# Vitis vinifera Phosphoinositide phospholipase C (VIT_08s0105g00300)

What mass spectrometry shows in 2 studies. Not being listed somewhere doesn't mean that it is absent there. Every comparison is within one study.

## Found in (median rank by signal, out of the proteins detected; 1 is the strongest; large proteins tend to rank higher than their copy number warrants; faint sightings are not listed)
* berry skin (Vitis vinifera with Vitis berlandieri with Vitis riparia): #520 of 1000 (1 study)
* berry skin: #630 of 1000 (1 study)
* leaf petiole (Vitis vinifera with Grapevine red blotch virus): #2600 of 4000 (1 study)